## atpD – ATP synthase subunit beta, Yersinia pestis

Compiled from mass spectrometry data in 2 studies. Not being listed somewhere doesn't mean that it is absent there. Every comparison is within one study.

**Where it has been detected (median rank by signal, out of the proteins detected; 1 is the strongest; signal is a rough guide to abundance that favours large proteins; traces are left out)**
flea proventriculus (Yersinia pestis with Xenopsylla cheopis); rank 15 of 1300 (1 study)
cultured cells; rank 44 of 1600 (1 study)

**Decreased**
Yersinia pestis KIM10+ grown in LB broth at 37 °C to mid-exponential phase | hdfR deletion vs wild type, grown at 37 °C | 2.1x (n=5)